si:ch211-199o1.2 – Heat shock protein family A (Hsp70) member 1B in Danio rerio [A5PMG2]

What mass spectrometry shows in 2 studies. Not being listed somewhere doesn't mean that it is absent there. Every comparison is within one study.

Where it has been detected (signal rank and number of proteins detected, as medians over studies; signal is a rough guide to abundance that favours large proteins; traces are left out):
  larval trunk: no. 3400 of 6800 (1 study)
  larva: no. 3800 of 6000 (1 study)

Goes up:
  heat shock (32 C, 12 h) vs 28.5 C control — whole lysates of 6 dpf zebrafish larvae treated with AHA — 9.1x (n=8)